== Iron transporter (SAUSA300_1532), Staphylococcus aureus ==

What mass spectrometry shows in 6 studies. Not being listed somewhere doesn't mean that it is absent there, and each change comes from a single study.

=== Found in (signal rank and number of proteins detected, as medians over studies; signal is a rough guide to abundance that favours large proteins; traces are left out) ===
- cultured cells | rank 770 of 1500 (5 studies, 610 to 810)

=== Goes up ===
- growth on bovine serum vs growth on BHI [Staphylococcus aureus JE2 (MRSA) cultures grown on agar]: 5.4-fold (n=5)

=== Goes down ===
- growth in milk vs growth on bovine serum [Staphylococcus aureus JE2 (MRSA) cultures grown on agar]: 3.3-fold (n=5)